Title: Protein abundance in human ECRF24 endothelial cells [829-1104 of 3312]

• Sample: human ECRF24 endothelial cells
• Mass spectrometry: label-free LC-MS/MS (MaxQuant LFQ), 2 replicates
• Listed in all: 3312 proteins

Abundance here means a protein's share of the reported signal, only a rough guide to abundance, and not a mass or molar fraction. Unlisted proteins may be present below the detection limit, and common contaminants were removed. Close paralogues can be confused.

Bcl-2-associated transcription factor 1 (BCLAF1): 0.016%; Signal transducer and activator of transcription 3 (STAT3): 0.016%; Pentraxin-related protein PTX3 (PTX3): 0.016%; Replication protein A 70 kDa DNA-binding subunit (RPA1): 0.016%; Scaffold attachment factor B2 (SAFB2): 0.016%; Ornithine aminotransferase, mitochondrial (OAT): 0.016%; Alpha-taxilin (TXLNA): 0.015%; Amyloid-beta precursor protein (APP): 0.015%; ADP/ATP translocase 3 (SLC25A6): 0.015%; Sorbitol dehydrogenase (SORD): 0.015%; Atlastin-3 (ATL3): 0.015%; Vacuolar protein sorting-associated protein 26A (VPS26A): 0.015%; Flavin reductase (NADPH) (BLVRB): 0.015%; Gamma-interferon-inducible protein 16 (IFI16): 0.015%; Low molecular weight phosphotyrosine protein phosphatase (ACP1): 0.015%; Farnesyl pyrophosphate synthase (FDPS): 0.015%; Cysteine and histidine-rich domain-containing protein 1 (CHORDC1): 0.015%; Sodium/potassium-transporting ATPase subunit beta-1 (ATP1B1): 0.015%; Radixin (RDX): 0.015%; Cytochrome b5 type B (CYB5B): 0.015%; Na(+)/H(+) exchange regulatory cofactor NHE-RF2 (NHERF2): 0.015%; Band 4.1-like protein 2 (EPB41L2): 0.015%; Eukaryotic translation initiation factor 3 subunit H (EIF3H): 0.015%; Serpin B6 (SERPINB6): 0.015%; Neprilysin (MME): 0.015%; U5 small nuclear ribonucleoprotein 40 kDa protein (SNRNP40): 0.015%; S-phase kinase-associated protein 1 (SKP1): 0.015%.
Elongin-C (ELOC): 0.015%; EGF-like repeat and discoidin I-like domain-containing protein 3 (EDIL3): 0.015%; Podocalyxin (PODXL): 0.015%; Transmembrane protein 43 (TMEM43): 0.015%; S-formylglutathione hydrolase (ESD): 0.015%; Cytoplasmic dynein 1 intermediate chain 2 (DYNC1I2): 0.015%; Ribonucleoside-diphosphate reductase large subunit (RRM1): 0.015%; Tumor protein D52 (TPD52): 0.015%; Bleomycin hydrolase (BLMH): 0.015%; Protein diaphanous homolog 1 (DIAPH1): 0.015%; Eukaryotic translation initiation factor 1A, X-chromosomal (EIF1AX): 0.015%; Oligoribonuclease, mitochondrial (REXO2): 0.015%; Alkyldihydroxyacetonephosphate synthase, peroxisomal (AGPS): 0.015%; Multimerin-2 (MMRN2): 0.015%; Hematopoietic lineage cell-specific protein (HCLS1): 0.015%; RNA cytosine C(5)-methyltransferase NSUN2 (NSUN2): 0.015%; Small glutamine-rich tetratricopeptide repeat-containing protein alpha (SGTA): 0.015%; N-alpha-acetyltransferase 10 (NAA10/NAA11): 0.014%; Myb-binding protein 1A (MYBBP1A): 0.014%; Peptidyl-prolyl cis-trans isomerase F, mitochondrial (PPIF): 0.014%; Serine/arginine-rich splicing factor 2 (SRSF2/SRSF8): 0.014%; Protein NDRG1 (NDRG1): 0.014%; Synaptosomal-associated protein 23 (SNAP23): 0.014%; Apoptotic chromatin condensation inducer in the nucleus (ACIN1): 0.014%; ATP-dependent 6-phosphofructokinase, muscle type (PFKM): 0.014%; Dihydrolipoyl dehydrogenase, mitochondrial (DLD): 0.014%; Glutathione reductase, mitochondrial (GSR): 0.014%.
Complement C1r subcomponent (C1R): 0.014%, found in 1 of 2; Poliovirus receptor (PVR): 0.014%; H/ACA ribonucleoprotein complex subunit DKC1 (DKC1): 0.014%; Double-stranded RNA-binding protein Staufen homolog 1 (STAU1): 0.014%; CD44 antigen (CD44): 0.014%; U2 snRNP-associated SURP motif-containing protein (U2SURP): 0.014%; mRNA export factor RAE1 (RAE1): 0.014%; Protein canopy homolog 2 (CNPY2): 0.014%; C-Jun-amino-terminal kinase-interacting protein 4 (SPAG9/MAPK8IP3): 0.014%; Eukaryotic translation initiation factor 3 subunit K (EIF3K): 0.014%; Sodium/potassium-transporting ATPase subunit beta-3 (ATP1B3): 0.014%; FACT complex subunit SPT16 (SUPT16H): 0.014%; Platelet-activating factor acetylhydrolase IB subunit alpha1 (PAFAH1B3): 0.014%; Platelet-activating factor acetylhydrolase IB subunit alpha2 (PAFAH1B2): 0.014%; Ribosome biogenesis protein BRX1 homolog (BRIX1): 0.014%; Jupiter microtubule associated homolog 2 (JPT2): 0.014%; Amyloid beta precursor like protein 2 (APLP2): 0.014%; Profilin-2 (PFN2): 0.014%; Coronin-1B (CORO1B): 0.014%; Large ribosomal subunit protein bL12m (MRPL12): 0.014%; Acidic leucine-rich nuclear phosphoprotein 32 family member E (ANP32E): 0.014%; Chromodomain-helicase-DNA-binding protein 4 (CHD4): 0.013%; ATP synthase peripheral stalk subunit b, mitochondrial (ATP5PB): 0.013%; E3 SUMO-protein ligase RanBP2 (RANBP2/RGPD4): 0.013%; Vesicle-associated membrane protein-associated protein A (VAPA): 0.013%; Four and a half LIM domains protein 1 (FHL1): 0.013%; Structural maintenance of chromosomes protein 3 (SMC3): 0.013%.
Zinc finger CCCH-type antiviral protein 1 (ZC3HAV1): 0.013%; Acyl carrier protein, mitochondrial (NDUFAB1): 0.013%; Monocarboxylate transporter 1 (SLC16A1): 0.013%; Small ubiquitin-related modifier 1 (SUMO1): 0.013%; Spermidine synthase (SRM): 0.013%; AP-2 complex subunit alpha-1 (AP2A1): 0.013%; SUMO-conjugating enzyme UBC9 (UBE2I): 0.013%; NADH dehydrogenase [ubiquinone] 1 alpha subcomplex subunit 5 (NDUFA5): 0.013%; Vesicle-associated membrane protein 3 (VAMP3): 0.013%; N-acetylneuraminate-9-phosphate synthase (NANS): 0.013%; Prefoldin subunit 5 (PFDN5): 0.013%; Serine/threonine-protein phosphatase PP1-beta catalytic subunit (PPP1CB): 0.013%; Leucine-rich repeat-containing protein 47 (LRRC47): 0.013%; Prefoldin subunit 2 (PFDN2): 0.013%; B-cell receptor-associated protein 31 (BCAP31): 0.013%; Calpain-1 catalytic subunit (CAPN1): 0.013%; Vacuolar protein sorting-associated protein 29 (VPS29): 0.013%; DAZ-associated protein 1 (DAZAP1): 0.013%; ATPase GET3 (GET3): 0.013%; DnaJ homolog subfamily C member 9 (DNAJC9): 0.013%; Transmembrane emp24 domain-containing protein 10 (TMED10): 0.013%; ATP synthase F(1) complex subunit gamma, mitochondrial (ATP5F1C): 0.013%; Twinfilin-2 (TWF2): 0.013%; Dolichyl-diphosphooligosaccharide--protein glycosyltransferase subunit STT3A (STT3A): 0.013%; Laminin subunit gamma-1 (LAMC1): 0.013%; Peptidyl-prolyl cis-trans isomerase FKBP3 (FKBP3): 0.013%; Replication protein A 32 kDa subunit (RPA2): 0.013%.
Secernin-1 (SCRN1): 0.013%; Progranulin (GRN): 0.013%; 5'-3' exoribonuclease 2 (XRN2): 0.013%; Vitamin K-dependent protein S (PROS1): 0.013%, found in 1 of 2; Ubiquitin-conjugating enzyme E2 K (UBE2K): 0.013%; Metastasis-associated protein MTA2 (MTA2): 0.013%; Histone acetyltransferase type B catalytic subunit (HAT1): 0.013%; Cytoskeleton-associated protein 5 (CKAP5): 0.013%; Complement C1q subcomponent subunit B (C1QB): 0.013%, found in 1 of 2; Pyruvate dehydrogenase E1 component subunit alpha, somatic form, mitochondrial (PDHA1/PDHA2): 0.013%; Extended synaptotagmin-1 (ESYT1): 0.013%; Junction plakoglobin (JUP): 0.013%; N-acetylglucosamine-6-sulfatase (GNS): 0.012%; Protein mago nashi homolog 2 (MAGOHB): 0.012%; Apoptosis-inducing factor 1, mitochondrial (AIFM1): 0.012%; Double-stranded RNA-specific adenosine deaminase (ADAR): 0.012%; Ubiquitin-like protein ISG15 (ISG15): 0.012%; Protein MGARP (MGARP): 0.012%; Electron transfer flavoprotein subunit alpha, mitochondrial (ETFA): 0.012%; Mitochondrial 2-oxoglutarate/malate carrier protein (SLC25A11): 0.012%; General vesicular transport factor p115 (USO1/DENND4C): 0.012%; Vesicle-fusing ATPase (NSF): 0.012%; Mitochondrial import receptor subunit TOM40 homolog (TOMM40): 0.012%; Serine/threonine-protein kinase Nek7 (NEK7): 0.012%; Isoleucine--tRNA ligase, mitochondrial (IARS2): 0.012%; Transcription factor A, mitochondrial (TFAM): 0.012%; UMP-CMP kinase (CMPK1): 0.012%.
Twinfilin-1 (TWF1): 0.012%; Procollagen galactosyltransferase 1 (COLGALT1): 0.012%; Heterogeneous nuclear ribonucleoprotein H2 (HNRNPH2): 0.012%; Histone H2A type 1-C (H2AC6/H2AC25/H2AC4/…): 0.012%, found in 1 of 2; 6-phosphogluconolactonase (PGLS): 0.012%; Thymidylate kinase (DTYMK): 0.012%; Proteasome subunit alpha type-2 (PSMA2): 0.012%; Stomatin-like protein 2, mitochondrial (STOML2): 0.012%; Adenosine kinase (ADK): 0.012%; Cysteine--tRNA ligase, cytoplasmic (CARS1): 0.012%; Cytochrome c oxidase subunit 5B, mitochondrial (COX5B): 0.012%; NEDD8-conjugating enzyme Ubc12 (UBE2M): 0.012%; Ubiquitin-conjugating enzyme E2 L3 (UBE2L3): 0.012%; Prolyl 4-hydroxylase subunit alpha-1 (P4HA1): 0.012%; Phosphatidylinositol transfer protein beta isoform (PITPNB): 0.012%; Ubiquitin-like modifier-activating enzyme 6 (UBA6): 0.012%; Sodium-coupled neutral amino acid symporter 2 (SLC38A2): 0.012%; E3 ubiquitin-protein ligase HUWE1 (HUWE1): 0.012%; Mitochondrial carrier homolog 2 (MTCH2): 0.012%; Tight junction protein 1 (TJP1): 0.012%; Peroxisomal multifunctional enzyme type 2 (HSD17B4): 0.012%; Glycylpeptide N-tetradecanoyltransferase 1 (NMT1): 0.012%; Cytoplasmic dynein 1 light intermediate chain 1 (DYNC1LI1): 0.012%; Large proline-rich protein BAG6 (BAG6): 0.012%; Drebrin-like protein (DBNL): 0.012%; Mitogen-activated protein kinase 1 (MAPK1): 0.012%; U1 small nuclear ribonucleoprotein C (SNRPC): 0.012%.
Complement C1s subcomponent (C1S): 0.012%, found in 1 of 2; CD166 antigen (ALCAM): 0.012%; Asparagine synthetase [glutamine-hydrolyzing] (ASNS): 0.012%; Rho GTPase-activating protein 1 (ARHGAP1): 0.012%; WD repeat-containing protein 43 (WDR43): 0.012%; Flap endonuclease 1 (FEN1): 0.012%; Stomatin (STOM): 0.012%; Nuclear pore complex protein Nup155 (NUP155): 0.012%; Quinone oxidoreductase (CRYZ): 0.012%; Ras-related protein Ral-B (RALB): 0.011%; Phenylalanine--tRNA ligase alpha subunit (FARSA): 0.011%; PALM2-AKAP2 fusion protein (PALM2AKAP2): 0.011%; Histone deacetylase 2 (HDAC2): 0.011%; NADH-ubiquinone oxidoreductase 75 kDa subunit, mitochondrial (NDUFS1): 0.011%; Catenin beta-1 (CTNNB1): 0.011%; MYG1 exonuclease (MYG1): 0.011%; Aflatoxin B1 aldehyde reductase member 2 (AKR7A2/AKR7L/AKR7A3): 0.011%; RNA-binding protein 39 (RBM39/RBM23): 0.011%; Testin (TES): 0.011%; EF-hand domain-containing protein D2 (EFHD2/EFHD1): 0.011%; Thimet oligopeptidase (THOP1): 0.011%; Splicing factor 1 (SF1): 0.011%; BRCA2 and CDKN1A-interacting protein (BCCIP): 0.011%; Activator of 90 kDa heat shock protein ATPase homolog 1 (AHSA1): 0.011%; Scaffold protein ILK (ILK): 0.011%; Protein PML (PML): 0.011%; Aminoacyl tRNA synthase complex-interacting multifunctional protein 2 (AIMP2): 0.011%.
Protein FAM50A (FAM50A/FAM50B): 0.011%; Isocitrate dehydrogenase [NADP] cytoplasmic (IDH1): 0.011%; DNA-directed RNA polymerase II subunit RPB2 (POLR2B): 0.011%; Protein DEK (DEK): 0.011%; mRNA turnover protein 4 homolog (MRTO4): 0.011%; Transmembrane emp24 domain-containing protein 9 (TMED9): 0.011%; Cell division cycle 5-like protein (CDC5L): 0.011%; Dynein light chain roadblock-type 1 (DYNLRB1/DYNLRB2): 0.011%; Nucleolar and coiled-body phosphoprotein 1 (NOLC1): 0.011%; 3-ketoacyl-CoA thiolase, mitochondrial (ACAA2): 0.011%; NudC domain-containing protein 1 (NUDCD1): 0.011%; Inositol monophosphatase 1 (IMPA1): 0.011%; Xaa-Pro aminopeptidase 1 (XPNPEP1): 0.011%; RNA cytidine acetyltransferase (NAT10): 0.011%; Ubiquitin-conjugating enzyme E2 D3 (UBE2D3): 0.011%; Mitochondrial adenyl nucleotide antiporter SLC25A24 (SLC25A24): 0.011%; Guanine nucleotide-binding protein G(I)/G(S)/G(O) subunit gamma-12 (GNG12): 0.011%; Tight junction protein 2 (TJP2): 0.011%; Copine-1 (CPNE1): 0.011%; Protein disulfide-isomerase A5 (PDIA5): 0.011%; Vacuolar protein sorting-associated protein 16 homolog (VPS16): 0.011%; Glyoxalase domain-containing protein 4 (GLOD4): 0.011%; Polyribonucleotide nucleotidyltransferase 1, mitochondrial (PNPT1): 0.011%; Protein transport protein Sec23B (SEC23B): 0.01%; TAR DNA-binding protein 43 (TARDBP): 0.01%; DnaJ homolog subfamily C member 7 (DNAJC7): 0.01%; Alpha-aminoadipic semialdehyde dehydrogenase (ALDH7A1): 0.01%.
Protein phosphatase 1 regulatory subunit 12A (PPP1R12A/PPP1R12B): 0.01%; Peptidyl-prolyl cis-trans isomerase NIMA-interacting 1 (PIN1/PIN1P1): 0.01%; pre-rRNA 2'-O-ribose RNA methyltransferase FTSJ3 (FTSJ3): 0.01%; 26S proteasome non-ATPase regulatory subunit 10 (PSMD10): 0.01%; Cation-independent mannose-6-phosphate receptor (IGF2R): 0.01%; Scaffold attachment factor B1 (SAFB): 0.01%; Enhancer of mRNA-decapping protein 4 (EDC4): 0.01%; Growth factor receptor-bound protein 2 (GRB2): 0.01%; Nuclear protein localization protein 4 homolog (NPLOC4): 0.01%; UV excision repair protein RAD23 homolog B (RAD23B): 0.01%; Ubiquitin-like FUBI-ribosomal protein eS30 fusion protein (FAU): 0.01%, found in 1 of 2; Rab GDP dissociation inhibitor alpha (GDI1): 0.01%; RNA transcription, translation and transport factor protein (RTRAF): 0.01%; ATP-binding cassette sub-family F member 1 (ABCF1): 0.01%; Chloride intracellular channel protein 2 (CLIC2): 0.01%; Cell cycle and apoptosis regulator protein 2 (CCAR2): 0.01%; Kinesin light chain 1 (KLC1): 0.01%; Ribonucleoside-diphosphate reductase subunit M2 (RRM2): 0.01%; Exosome RNA helicase MTR4 (MTREX): 0.01%; ATP-dependent RNA helicase DDX18 (DDX18): 0.01%; Sideroflexin-1 (SFXN1): 0.01%; Prefoldin subunit 1 (PFDN1): 0.01%; Spliceosome associated factor 3, U4/U6 recycling protein (SART3): 0.01%; eIF5-mimic protein 2 (BZW1): 0.0099%; Serine/arginine-rich splicing factor 5 (SRSF5): 0.0099%; Adapter molecule crk (CRK): 0.0099%; Flotillin-1 (FLOT1): 0.0099%.
Coatomer subunit zeta-1 (COPZ1): 0.0099%; Cytochrome c1, heme protein, mitochondrial (CYC1): 0.0099%; Deoxynucleoside triphosphate triphosphohydrolase SAMHD1 (SAMHD1): 0.0099%; BOS complex subunit NOMO2 (NOMO2/NOMO3): 0.0099%; Structural maintenance of chromosomes protein 1A (SMC1A): 0.0098%; Fatty acid CoA ligase Acsl3 (ACSL3): 0.0098%; Charged multivesicular body protein 4b (CHMP4B): 0.0098%; Procollagen-lysine,2-oxoglutarate 5-dioxygenase 1 (PLOD1): 0.0098%; Proteasome subunit beta type-7 (PSMB7): 0.0098%; WD40 repeat-containing protein SMU1 (SMU1): 0.0097%; Gamma-synuclein (SNCG): 0.0097%; NEDD8-activating enzyme E1 regulatory subunit (NAE1): 0.0097%; Protein S100-A6 (S100A6): 0.0097%, found in 1 of 2; Lysosome-associated membrane glycoprotein 2 (LAMP2): 0.0097%; Protein transport protein Sec24C (SEC24C): 0.0097%; Cytochrome b-c1 complex subunit 7 (UQCRB): 0.0096%; LIM and senescent cell antigen-like-containing domain protein 1 (LIMS1/LIMS3/LIMS4): 0.0096%; Aldo-keto reductase family 1 member A1 (AKR1A1): 0.0096%; Activated RNA polymerase II transcriptional coactivator p15 (SUB1): 0.0096%; Plasma kallikrein (KLKB1): 0.0096%, found in 1 of 2; ATP synthase mitochondrial F1 complex assembly factor 1 (ATPAF1): 0.0096%, found in 1 of 2; Transducin beta-like protein 3 (TBL3): 0.0096%; Mitochondrial import receptor subunit TOM34 (TOMM34): 0.0095%; Paxillin (PXN): 0.0095%; RNA-binding protein 25 (RBM25): 0.0095%; DnaJ homolog subfamily A member 2 (DNAJA2): 0.0095%; COP9 signalosome complex subunit 4 (COPS4): 0.0095%.
Glutathione S-transferase 3, mitochondrial (MGST3): 0.0094%; Heme oxygenase 2 (HMOX2): 0.0094%; RNA-binding protein 12 (RBM12): 0.0094%; Nuclear autoantigen Sp-100 (SP100/SP140L): 0.0094%; Cleavage and polyadenylation specificity factor subunit 6 (CPSF6): 0.0093%; Dihydrolipoyllysine-residue acetyltransferase component of pyruvate dehydrogenase complex, mitochondrial (DLAT): 0.0093%.